**utp4 (Cirrhosis, autosomal recessive 1A (Cirhin)), Danio rerio**

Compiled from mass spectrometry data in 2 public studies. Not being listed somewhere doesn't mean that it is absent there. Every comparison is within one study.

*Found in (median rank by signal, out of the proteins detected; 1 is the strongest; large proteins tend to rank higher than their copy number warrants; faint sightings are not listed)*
* PAC2 cells  rank 1600 of 6400 (1 study)
* embryo  rank 2100 of 3800 (1 study)

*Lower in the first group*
* day 14 (stationary phase) vs day 8 (exponential phase) [zebrafish PAC2 embryonic cell line cultured cells]: 1.5× (n=4)
* day 28 (late stationary phase) vs day 4 (early exponential phase) [zebrafish PAC2 embryonic cell line cultured cells]: 1.8× (n=3)